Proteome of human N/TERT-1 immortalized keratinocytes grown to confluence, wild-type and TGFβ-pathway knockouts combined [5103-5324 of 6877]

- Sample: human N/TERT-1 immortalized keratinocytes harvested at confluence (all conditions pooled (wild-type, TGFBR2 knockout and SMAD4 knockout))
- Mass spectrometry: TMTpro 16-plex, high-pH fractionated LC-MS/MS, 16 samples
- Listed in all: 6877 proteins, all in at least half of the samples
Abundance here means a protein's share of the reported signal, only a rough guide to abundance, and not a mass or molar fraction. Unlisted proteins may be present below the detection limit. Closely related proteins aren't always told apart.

gene name	protein	share (ppm)
WWP2	NEDD4-like E3 ubiquitin-protein ligase WWP2	5.9
NPEPL1	Probable aminopeptidase NPEPL1	5.8
PIP4P2	Type 2 phosphatidylinositol 4,5-bisphosphate 4-phosphatase	5.8
PTPN23	Tyrosine-protein phosphatase non-receptor type 23	5.8
AGO3	Protein argonaute-3	5.8
PTPN6	Tyrosine-protein phosphatase non-receptor type 6	5.8
SLC7A8	Large neutral amino acids transporter small subunit 2	5.8
LSM1	U6 snRNA-associated Sm-like protein LSm1	5.8
NCKIPSD	NCK-interacting protein with SH3 domain	5.8
PLPP2	Phospholipid phosphatase 2	5.8
HELLS	Lymphoid-specific helicase	5.8
METAP2	Methionine aminopeptidase 2	5.8
GTF2F2	General transcription factor IIF subunit 2	5.8
ZDHHC20	Palmitoyltransferase ZDHHC20	5.8
PHPT1	14 kDa phosphohistidine phosphatase	5.8
WDR77	Methylosome protein WDR77	5.8
RNF170	E3 ubiquitin-protein ligase RNF170	5.8
BTN3A2	Butyrophilin subfamily 3 member A2	5.8
ACVR1	Activin receptor type-1	5.8
CIB1	Calcium and integrin-binding protein 1	5.8
TRMT2A	tRNA (uracil-5-)-methyltransferase homolog A	5.8
DBR1	Lariat debranching enzyme	5.8
C15orf40	UPF0235 protein C15orf40	5.8
AFG2A	ATPase family gene 2 protein homolog A	5.8
CEP170B	Centrosomal protein of 170 kDa protein B	5.7
SPART	Spartin	5.7
COQ8A	Atypical kinase COQ8A, mitochondrial	5.7
KCTD12	BTB/POZ domain-containing protein KCTD12	5.7
KIAA0930	Uncharacterized protein KIAA0930	5.7
FAM120C	Constitutive coactivator of PPAR-gamma-like protein 2	5.7
AASDHPPT	L-aminoadipate-semialdehyde dehydrogenase-phosphopantetheinyl transferase	5.7
TMEM30B	Cell cycle control protein 50B	5.7
SSBP4	Single-stranded DNA-binding protein 4	5.7
SCYL1	N-terminal kinase-like protein	5.7
KMT2C	Histone-lysine N-methyltransferase 2C	5.7
SULT2B1	Sulfotransferase 2B1	5.7
METTL14	N(6)-adenosine-methyltransferase non-catalytic subunit METTL14	5.7
TREX1	Three-prime repair exonuclease 1	5.7
PLEKHA3	Pleckstrin homology domain-containing family A member 3	5.7
DNMT3A	DNA (cytosine-5)-methyltransferase 3A	5.7
ZZZ3	ZZ-type zinc finger-containing protein 3	5.7
HEATR3	HEAT repeat-containing protein 3	5.7
AAR2	Protein AAR2 homolog	5.7
ZNF281	Zinc finger protein 281	5.7
GNPTAB	N-acetylglucosamine-1-phosphotransferase subunits alpha/beta	5.7
USP19	Ubiquitin carboxyl-terminal hydrolase 19	5.7
ST3GAL4	CMP-N-acetylneuraminate-beta-galactosamide-alpha-2,3-sialyltransferase 4	5.7
ADCK1	AarF domain-containing protein kinase 1	5.7
TONSL	Tonsoku-like protein	5.6
IL10RB	Interleukin-10 receptor subunit beta	5.6
TFPT	TCF3 fusion partner	5.6
PCDHB9	Protocadherin beta-9	5.6
S100P	Protein S100-P	5.6
GTPBP2	GTP-binding protein 2	5.6
CPNE8	Copine-8	5.6
ABCF3	ATP-binding cassette sub-family F member 3	5.6
SLC7A6	Y+L amino acid transporter 2	5.6
TMEM79	Transmembrane protein 79	5.6
FBXO38	F-box only protein 38	5.6
RCOR3	REST corepressor 3	5.6
NKAP	NF-kappa-B-activating protein	5.6
SAMD8	Sphingomyelin synthase-related protein 1	5.6
ZNF714	Zinc finger protein 714	5.6
SNX7	Sorting nexin-7	5.6
PNKD	Probable thioesterase PNKD	5.6
NUFIP1	FMR1-interacting protein NUFIP1	5.6
EFNA5	Ephrin-A5	5.6
HSCB	Iron-sulfur cluster co-chaperone protein HscB	5.6
PLA2G4A	Cytosolic phospholipase A2	5.5
CDC26	Anaphase-promoting complex subunit CDC26	5.5
PTMA	Prothymosin alpha	5.5
KAT2A	Histone acetyltransferase KAT2A	5.5
KLK8	Kallikrein-8	5.5
BANP	Protein BANP	5.5
GINM1	Glycoprotein integral membrane protein 1	5.5
PLEKHA1	Pleckstrin homology domain-containing family A member 1	5.5
CSNK1D	Casein kinase I isoform delta	5.5
IL6ST	Interleukin-6 receptor subunit beta	5.5
ZFP36L1	mRNA decay activator protein ZFP36L1	5.5
TNFSF9	Tumor necrosis factor ligand superfamily member 9	5.5
JPT2	Jupiter microtubule associated homolog 2	5.5
ZKSCAN8	Zinc finger protein with KRAB and SCAN domains 8	5.4
CGGBP1	CGG triplet repeat-binding protein 1	5.4
PNLIPRP3	Pancreatic lipase-related protein 3	5.4
NOP10	H/ACA ribonucleoprotein complex subunit 3	5.4
VAV2	Guanine nucleotide exchange factor VAV2	5.4
LRP8	Low-density lipoprotein receptor-related protein 8	5.4
CLDN1	Claudin-1	5.4
NGLY1	Peptide-N(4)-(N-acetyl-beta-glucosaminyl)asparagine amidase	5.4
ZFYVE1	Zinc finger FYVE domain-containing protein 1	5.4
NEK7	Serine/threonine-protein kinase Nek7	5.4
PDE8A	High affinity cAMP-specific and IBMX-insensitive 3',5'-cyclic phosphodiesterase 8A	5.4
GTPBP1	GTP-binding protein 1	5.4
PIK3IP1	Phosphoinositide-3-kinase-interacting protein 1	5.4
RTF1	RNA polymerase-associated protein RTF1 homolog	5.4
COG3	Conserved oligomeric Golgi complex subunit 3	5.4
BROX	BRO1 domain-containing protein BROX	5.4
GLT8D1	Glycosyltransferase 8 domain-containing protein 1	5.4
KAT5	Histone acetyltransferase KAT5	5.4
E2F4	Transcription factor E2F4	5.4
STARD3NL	STARD3 N-terminal-like protein	5.4
DEGS1	Sphingolipid delta(4)-desaturase DES1	5.3
ZNF189	Zinc finger protein 189	5.3
PSMD9	26S proteasome non-ATPase regulatory subunit 9	5.3
PMF1	Polyamine-modulated factor 1	5.3
LRRC41	Leucine-rich repeat-containing protein 41	5.3
SAMD4B	Protein Smaug homolog 2	5.3
TGFBRAP1	Transforming growth factor-beta receptor-associated protein 1	5.3
CARMIL1	F-actin-uncapping protein LRRC16A	5.3
RSRC2	Arginine/serine-rich coiled-coil protein 2	5.3
LMBRD2	G-protein coupled receptor-associated protein LMBRD2	5.3
WDR20	WD repeat-containing protein 20	5.3
CLN8	Protein CLN8	5.3
PAPSS1	Bifunctional 3'-phosphoadenosine 5'-phosphosulfate synthase 1	5.3
ANKZF1	tRNA endonuclease ANKZF1	5.3
FRK	Tyrosine-protein kinase FRK	5.3
ABHD17B	Alpha/beta hydrolase domain-containing protein 17B	5.2
IPO9	Importin-9	5.2
USP3	Ubiquitin carboxyl-terminal hydrolase 3	5.2
PPFIA3	Liprin-alpha-3	5.2
RNF145	RING finger protein 145	5.2
ARRDC1	Arrestin domain-containing protein 1	5.2
DERA	Deoxyribose-phosphate aldolase	5.2
CLASP2	CLIP-associating protein 2	5.2
MRGBP	MRG/MORF4L-binding protein	5.2
GAS2L1	GAS2-like protein 1	5.2
MAEA	E3 ubiquitin-protein transferase MAEA	5.2
STAT6	Signal transducer and activator of transcription 6	5.2
STAT2	Signal transducer and activator of transcription 2	5.2
SAR1B	Small COPII coat GTPase SAR1B	5.2
DIP2A	Disco-interacting protein 2 homolog A	5.2
INO80C	INO80 complex subunit C	5.2
GORASP1	Golgi reassembly-stacking protein 1	5.2
BDKRB2	B2 bradykinin receptor	5.2
GYS2	Glycogen [starch] synthase, liver	5.1
POLR1H	DNA-directed RNA polymerase I subunit RPA12	5.1
ZNF316	Zinc finger protein 316	5.1
GTF2IRD1	General transcription factor II-I repeat domain-containing protein 1	5.1
HACD1	Very-long-chain (3R)-3-hydroxyacyl-CoA dehydratase 1	5.1
C1orf198	Uncharacterized protein C1orf198	5.1
B3GNT3	N-acetyllactosaminide beta-1,3-N-acetylglucosaminyltransferase 3	5.1
SEPTIN6	Septin-6	5.1
CNST	Consortin	5.1
MCL1	Induced myeloid leukemia cell differentiation protein Mcl-1	5.1
CCBE1	Collagen and calcium-binding EGF domain-containing protein 1	5.1
RALGAPA1	Ral GTPase-activating protein subunit alpha-1	5.1
GALC	Galactocerebrosidase	5.1
SORT1	Sortilin	5.1
B3GALNT2	UDP-GalNAc:beta-1,3-N-acetylgalactosaminyltransferase 2	5.1
HRH1	Histamine H1 receptor	5.1
GDI1	Rab GDP dissociation inhibitor alpha	5.1
GFPT1	Glutamine--fructose-6-phosphate aminotransferase [isomerizing] 1	5.1
CPE	Carboxypeptidase E	5.1
BRCC3	Lys-63-specific deubiquitinase BRCC36	5.1
ARL14EP	ARL14 effector protein	5.1
GJB5	Gap junction beta-5 protein	5.1
NBEAL1	Neurobeachin-like protein 1	5.1
RABGGTA	Geranylgeranyl transferase type-2 subunit alpha	5
TFPI2	Tissue factor pathway inhibitor 2	5
SLC39A11	Zinc transporter ZIP11	5
ZNF740	Zinc finger protein 740	5
DROSHA	Ribonuclease 3	5
NUDT5	ADP-sugar pyrophosphatase	5
MT-ND4	NADH-ubiquinone oxidoreductase chain 4	5
KRT84	Keratin, type II cuticular Hb4	5
ACTR8	Actin-related protein 8	5
CETN3	Centrin-3	5
FANCI	Fanconi anemia group I protein	5
OPA3	Optic atrophy 3 protein	5
ADNP2	Activity-dependent neuroprotector homeobox protein 2	5
GCLM	Glutamate--cysteine ligase regulatory subunit	5
ANGEL2	Protein angel homolog 2	5
CIAPIN1	Anamorsin	5
MLLT10	Protein AF-10	5
KRT36	Keratin, type I cuticular Ha6	5
TASP1	Threonine aspartase 1	5
NRF1	Nuclear respiratory factor 1	5
NAGK	N-acetyl-D-glucosamine kinase	5
RANBP3	Ran-binding protein 3	4.9
POMT1	Protein O-mannosyl-transferase 1	4.9
MAB21L4	Protein mab-21-like 4	4.9
CHTF18	Chromosome transmission fidelity protein 18 homolog	4.9
CENPF	Centromere protein F	4.9
GXYLT1	Glucoside xylosyltransferase 1	4.9
SLC6A9	Sodium- and chloride-dependent glycine transporter 1	4.9
MAP2	Microtubule-associated protein 2	4.9
ATP12A	Potassium-transporting ATPase alpha chain 2	4.9
PPTC7	Protein phosphatase PTC7 homolog	4.9
FAR2	Fatty acyl-CoA reductase 2	4.9
ZCCHC3	Zinc finger CCHC domain-containing protein 3	4.9
KLK10	Kallikrein-10	4.9
POC1B	POC1 centriolar protein homolog B	4.9
AGAP1	Arf-GAP with GTPase, ANK repeat and PH domain-containing protein 1	4.9
MB21D2	Nucleotidyltransferase MB21D2	4.9
SMPD2	Sphingomyelin phosphodiesterase 2	4.9
FBXO3	F-box only protein 3	4.9
PTPRE	Receptor-type tyrosine-protein phosphatase epsilon	4.9
TEAD3	Transcriptional enhancer factor TEF-5	4.9
BOLA1	BolA-like protein 1	4.8
HOMER2	Homer protein homolog 2	4.8
DGLUCY	D-glutamate cyclase, mitochondrial	4.8
DYRK1A	Dual specificity tyrosine-phosphorylation-regulated kinase 1A	4.8
PIGB	GPI alpha-1,2-mannosyltransferase 3	4.8
GSS	Glutathione synthetase	4.8
ALS2CL	ALS2 C-terminal-like protein	4.8
SHTN1	Shootin-1	4.8
TMEM231	Transmembrane protein 231	4.8
ELP3	Elongator complex protein 3	4.8
DGCR2	Integral membrane protein DGCR2/IDD	4.8
MEGF9	Multiple epidermal growth factor-like domains protein 9	4.8
RTL8C	Retrotransposon Gag-like protein 8C	4.8
UNK	RING finger protein unkempt homolog	4.8
DCTN5	Dynactin subunit 5	4.8
OTULINL	Inactive ubiquitin thioesterase OTULINL	4.8
BICDL2	BICD family-like cargo adapter 2	4.8
TRIR	Telomerase RNA component interacting RNase	4.8
ANAPC10	Anaphase-promoting complex subunit 10	4.8
SLC25A35	Solute carrier family 25 member 35	4.7
TMEM39A	Transmembrane protein 39A	4.7
SLC19A1	Reduced folate transporter	4.7
CLNS1A	Methylosome subunit pICln	4.7
RAB4B	Ras-related protein Rab-4B	4.7